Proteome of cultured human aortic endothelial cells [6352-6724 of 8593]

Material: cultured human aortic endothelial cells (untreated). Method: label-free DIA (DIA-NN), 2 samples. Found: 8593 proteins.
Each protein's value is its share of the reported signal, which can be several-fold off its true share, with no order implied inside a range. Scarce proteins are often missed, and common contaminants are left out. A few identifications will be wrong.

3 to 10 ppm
• ABHD4 [Q8TB40]
• ABL1 [P00519]
• ABL2 [P42684]
• ACOT11 [Q8WXI4]
• ACSS1 [Q9NUB1]
• ACTR5 [Q9H9F9]
• ADCY6 [O43306]
• ADGRA2 [Q96PE1]
• AGPAT4 [Q9NRZ5]
• AIFM2 [Q9BRQ8]
• AK5 [Q9Y6K8]
• AKTIP [Q9H8T0]
• ALG14 [Q96F25]
• ALKBH3 [Q96Q83]
• ALKBH8 [Q96BT7]
• AMBRA1 [Q9C0C7]
• AMOTL1 [Q8IY63]
• AMZ2 [Q86W34]
• ANK3 [Q12955]
• ANKRD13D [Q6ZTN6]
• ANKRD27 [Q96NW4]
• AP4B1 [Q9Y6B7]
• AP4E1 [Q9UPM8]
• AP5B1 [Q2VPB7]
• AP5S1 [Q9NUS5]
• APBB1 [O00213]
• AQP1 [P29972]
• ARFGEF3 [Q5TH69]
• ARHGAP21 [Q5T5U3]
• ARHGAP32 [A7KAX9]
• ARHGEF37 [A1IGU5]
• ARL6 [Q9H0F7]
• ARRB2 [P32121]
• ATF6B [Q99941]
• ATG12 [O94817]
• ATP7A [Q04656]
• AURKB [Q96GD4]
• B9D1 [Q9UPM9]
• BAZ2A [Q9UIF9]
• BBS2 [Q9BXC9]
• BDH1 [Q02338]
• BLOC1S6 [Q9UL45]
• BNIP3L [O60238]
• BRPF1 [P55201]
• BUB1B [O60566]
• BUD23 [O43709]
• C18orf32 [Q8TCD1]
• C1orf122 [Q6ZSJ8]
• C7orf25 [Q9BPX7]
• CABLES1 [Q8TDN4]
• CACNB3 [P54284]
• CACUL1 [Q86Y37]
• CADM1 [Q9BY67]
• CADPS2 [Q86UW7]
• CALCOCO1 [Q9P1Z2]
• CARD10 [Q9BWT7]
• CARNMT1 [Q8N4J0]
• CASP9 [P55211]
• CASTOR2 [A6NHX0]
• CBARP [Q8N350]
• CCDC102A [Q96A19]
• CCDC174 [Q6PII3]
• CCDC80 [Q76M96]
• CCDC85B [Q15834]
• CCDC85C [A6NKD9]
• CCDC97 [Q96F63]
• CCNB1 [P14635]
• CCNT2 [O60583]
• CD200 [P41217]
• CD274 [Q9NZQ7]
• CDK2AP1 [O14519]
• CDK5RAP1 [Q96SZ6]
• CDK6 [Q00534]
• CEACAM1 [P13688]
• CEP192 [Q8TEP8]
• CERS6 [Q6ZMG9]
• CHAF1A [Q13111]
• CHCHD5 [Q9BSY4]
• CHEK1 [O14757]
• CHN1 [P15882]
• CHST12 [Q9NRB3]
• CHSY1 [Q86X52]
• CIAO3 [Q9H6Q4]
• CIT [O14578]
• CLEC11A [Q9Y240]
• CPNE8 [Q86YQ8]
• CRTC3 [Q6UUV7]
• CSRP2 [Q16527]
• CYB561A3 [Q8NBI2]
• DAGLB [Q8NCG7]
• DAXX [Q9UER7]
• DDX59 [Q5T1V6]
• DESI2 [Q9BSY9]
• DGCR8 [Q8WYQ5]
• DHTKD1 [Q96HY7]
• DMAC2 [Q9NW81]
• DNAJC14 [Q6Y2X3]
• DNAJC30 [Q96LL9]
• DNMT3A [Q9Y6K1]
• DPH2 [Q9BQC3]
• DPP8 [Q6V1X1]
• DPY19L4 [Q7Z388]
• DRAM2 [Q6UX65]
• DVL3 [Q92997]
• EAF1 [Q96JC9]
• EFEMP2 [O95967]
• ENTPD5 [O75356]
• EP300 [Q09472]
• ESS2 [Q96DF8]
• ETS1 [P14921]
• EVA1A [Q9H8M9]
• EXTL3 [O43909]
• EZH2 [Q15910]
• FAM111A [Q96PZ2]
• FBLN2 [P98095]
• FBXL12 [Q9NXK8]
• FBXL20 [Q96IG2]
• FBXO4 [Q9UKT5]
• FIG4 [Q92562]
• FLCN [Q8NFG4]
• FZD4 [Q9ULV1]
• GABBR2 [O75899]
• GARRE1 [O15063]
• GAS6 [Q14393]
• GDAP1 [Q8TB36]
• GDPD1 [Q8N9F7]
• GIMAP5 [Q96F15]
• GLI3 [P10071]
• GLIPR1 [P48060]
• GNA12 [Q03113]
• GNPTAB [Q3T906]
• GPATCH4 [Q5T3I0]
• GPN2 [Q9H9Y4]
• GPS2 [Q13227]
• GRAMD4 [Q6IC98]
• GTF2H5 [Q6ZYL4]
• GTF3C6 [Q969F1]
• HACD2 [Q6Y1H2]
• HAUS1 [Q96CS2]
• HAUS7 [Q99871]
• HDAC4 [P56524]
• HDHD3 [Q9BSH5]
• HEATR5A [Q86XA9]
• HEATR6 [Q6AI08]
• HELZ2 [Q9BYK8]
• HERC2 [O95714]
• HINT3 [Q9NQE9]
• HIRIP3 [Q9BW71]
• HMBOX1 [Q6NT76]
• HOOK2 [Q96ED9]
• HSPA12A [O43301]
• HUS1 [O60921]
• ID3 [Q02535]
• IDS [P22304]
• IFT70A/IFT70B [Q86WT1]
• IL17RC [Q8NAC3]
• IL1RAP [Q9NPH3]
• ILRUN [Q9H6K1]
• IP6K1 [Q92551]
• IQSEC2/IQSEC1 [Q5JU85]
• JUNB [P17275]
• KAT8 [Q9H7Z6]
• KBTBD4 [Q9NVX7]
• KBTBD7 [Q8WVZ9]
• KCTD15 [Q96SI1]
• KCTD17 [Q8N5Z5]
• KDM4A [O75164]
• KIFC1 [Q9BW19]
• KLHDC3 [Q9BQ90]
• KLHDC4 [Q8TBB5]
• KLHDC8B [Q8IXV7]
• KLHL42 [Q9P2K6]
• KPTN [Q9Y664]
• LETMD1 [Q6P1Q0]
• LMCD1 [Q9NZU5]
• LMF1 [Q96S06]
• LRMDA [Q9H2I8]
• LRRC1 [Q9BTT6]
• LRRC42 [Q9Y546]
• LTBR [P36941]
• MAF1 [Q9H063]
• MAPKAP1 [Q9BPZ7]
• MAPKBP1 [O60336]
• MBIP [Q9NS73]
• MED19 [A0JLT2]
• MED27 [Q6P2C8]
• MED31 [Q9Y3C7]
• MED9 [Q9NWA0]
• METTL5 [Q9NRN9]
• MFSD8 [Q8NHS3]
• MGA [Q8IWI9]
• MGAT4A [Q9UM21]
• MGAT5 [Q09328]
• MICB [Q29980]
• MINDY1 [Q8N5J2]
• MIS12 [Q9H081]
• MLIP [Q5VWP3]
• MOB3A [Q96BX8]
• MOCS2 [O96007]
• MRTFA [Q969V6]
• MTFR1 [Q15390]
• MTX3 [Q5HYI7]
• MVB12B [Q9H7P6]
• MYO19 [Q96H55]
• NANP [Q8TBE9]
• NBR1 [Q14596]
• NCAPG2 [Q86XI2]
• NCAPH2 [Q6IBW4]
• NEK3 [P51956]
• NHSL3 [Q9P206]
• NKAP [Q8N5F7]
• NOPCHAP1 [Q8N5I9]
• NPRL3 [Q12980]
• NR2C2 [P49116]
• NR2C2AP [Q86WQ0]
• NSMAF [Q92636]
• NSMCE3 [Q96MG7]
• NSMCE4A [Q9NXX6]
• NSUN5 [Q96P11]
• NUDT15 [Q9NV35]
• NUDT8 [Q8WV74]
• ORMDL3 [Q8N138]
• OSBPL10 [Q9BXB5]
• PAN3 [Q58A45]
• PARL [Q9H300]
• PARP2 [Q9UGN5]
• PARS2 [Q7L3T8]
• PCDHGB5 [Q9Y5G0]
• PDE4D [Q08499]
• PDE4DIP [Q5VU43]
• PDK2 [Q15119]
• PEX16 [Q9Y5Y5]
• PGM5 [Q15124]
• PHC3 [Q8NDX5]
• PI4K2B [Q8TCG2]
• PIAS1 [O75925]
• PIAS4 [Q8N2W9]
• PICK1 [Q9NRD5]
• PIGU [Q9H490]
• PIK3CB [P42338]
• PINX1 [Q96BK5]
• PKIA [P61925]
• PLCL2 [Q9UPR0]
• PLEKHA3 [Q9HB20]
• POLD4 [Q9HCU8]
• POLRMT [O00411]
• POP5 [Q969H6]
• POT1 [Q9NUX5]
• PPM1D [O15297]
• PPP1R37 [O75864]
• PRC1 [O43663]
• PRKRIP1 [Q9H875]
• PSEN1 [P49768]
• PTPRJ [Q12913]
• PUS3 [Q9BZE2]
• QNG1 [Q5T6V5]
• R3HDM1 [Q15032]
• RACGAP1 [Q9H0H5]
• RAPGEF6 [Q8TEU7]
• RASAL2 [Q9UJF2]
• RC3H1 [Q5TC82]
• RFX5 [P48382]
• RGS12 [O14924]
• RIC1 [Q4ADV7]
• RIN1 [Q13671]
• RNASE1 [P07998]
• RNASEH2B [Q5TBB1]
• RNF169 [Q8NCN4]
• RPAIN [Q86UA6]
• RPAP2 [Q8IXW5]
• RRN3 [Q9NYV6]
• RSRC1 [Q96IZ7]
• RUFY2 [Q8WXA3]
• RXRB [P28702]
• RYBP [Q8N488]
• SAP30 [O75446]
• SDC1 [P18827]
• SDR39U1 [Q9NRG7]
• SEMA3A [Q14563]
• SEMA4D [Q92854]
• SENP6 [Q9GZR1]
• SEPTIN5 [Q99719]
• SFXN4 [Q6P4A7]
• SGPP1 [Q9BX95]
• SH3BP2 [P78314]
• SH3PXD2A [Q5TCZ1]
• SH3RF3 [Q8TEJ3]
• SLC19A1 [P41440]
• SLC25A17 [O43808]
• SLC2A6 [Q9UGQ3]
• SLC35A1 [P78382]
• SLC35F2 [Q8IXU6]
• SLC38A9 [Q8NBW4]
• SLC7A6OS [Q96CW6]
• SLMAP [Q14BN4]
• SMC5 [Q8IY18]
• SMG6 [Q86US8]
• SMIM8 [Q96KF7]
• SMPDL3A [Q92484]
• SNX13 [Q9Y5W8]
• SNX14 [Q9Y5W7]
• SP1 [P08047]
• SPRYD3 [Q8NCJ5]
• SRD5A3 [Q9H8P0]
• ST6GALNAC4 [Q9H4F1]
• STOML1 [Q9UBI4]
• STS [P08842]
• SULF1 [Q8IWU6]
• SYNGR1 [O43759]
• TARBP1 [Q13395]
• TAX1BP1 [Q86VP1]
• TEAD4 [Q15561]
• TGIF1 [Q15583]
• TGS1 [Q96RS0]
• THBS3 [P49746]
• THG1L [Q9NWX6]
• TMCO4 [Q5TGY1]
• TMEM14C [Q9P0S9]
• TMEM168 [Q9H0V1]
• TMEM185B [Q9H7F4]
• TMEM219 [Q86XT9]
• TMEM35B [Q8NCS4]
• TMEM39B [Q9GZU3]
• TMEM51 [Q9NW97]
• TMEM59 [Q9BXS4]
• TMSB15A/TMSB15B [P0CG34]
• TMTC4 [Q5T4D3]
• TMUB2 [Q71RG4]
• TNIP1 [Q15025]
• TNK2 [Q07912]
• TNRC6A [Q8NDV7]
• TNRC6C [Q9HCJ0]
• TRIM13 [O60858]
• TRIM38 [O00635]
• TRIM44 [Q96DX7]
• TRPV4 [Q9HBA0]
• TSPAN4 [O14817]
• TSPYL5 [Q86VY4]
• TTK [P33981]
• UBASH3A [P57075]
• UBE3B [Q7Z3V4]
• UBN1 [Q9NPG3]
• UBR3 [Q6ZT12]
• UIMC1 [Q96RL1]
• ULBP2 [Q9BZM5]
• USF2 [Q15853]
• UXS1 [Q8NBZ7]
• VGLL4 [Q14135]
• VPS9D1 [Q9Y2B5]
• VRK3 [Q8IV63]
• WASHC2C [Q9Y4E1]
• WDR19 [Q8NEZ3]
• WDR47 [O94967]
• WDR89 [Q96FK6]
• XPA [P23025]
• YBEY [P58557]
• YPEL5 [P62699]
• ZBTB21 [Q9ULJ3]
• ZCCHC9 [Q8N567]
• ZDHHC6 [Q9H6R6]
• ZFAND3 [Q9H8U3]
• ZFC3H1 [O60293]
• ZFY/ZFX [P08048]
• ZFYVE26 [Q68DK2]
• ZFYVE27 [Q5T4F4]
• ZKSCAN1 [P17029]
• ZMYM2 [Q9UBW7]
• ZNF143 [P52747]
• ZNF384 [Q8TF68]
• ZNF593 [O00488]
• ZNG1F/ZNG1A [Q4V339]
• ZNHIT6 [Q9NWK9]
• ZYG11B [Q9C0D3]